PP_1454, Gamma carbonic anhydrase family protein, Pseudomonas putida [Q88MW4]

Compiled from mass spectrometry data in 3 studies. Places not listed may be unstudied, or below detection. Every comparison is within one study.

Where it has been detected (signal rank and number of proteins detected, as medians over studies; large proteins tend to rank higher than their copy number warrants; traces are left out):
- cultured cells [no. 1500 of 2600 (3 studies, 1300 to 1500)]

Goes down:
- Pseudomonas putida KT2440 cells; 50 uM PQQ vs DMSO, start-phase culture: 1.8x (n=4)

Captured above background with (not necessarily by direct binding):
- Pseudomonas putida KT2440 cells labeled in situ and enriched on streptavidin; PQQ6 probe vs native PQQ: 2.1x (n=4)
- Pseudomonas putida KT2440 cells labeled in situ and enriched on streptavidin; PQQ8 probe vs native PQQ: 2.6x (n=4)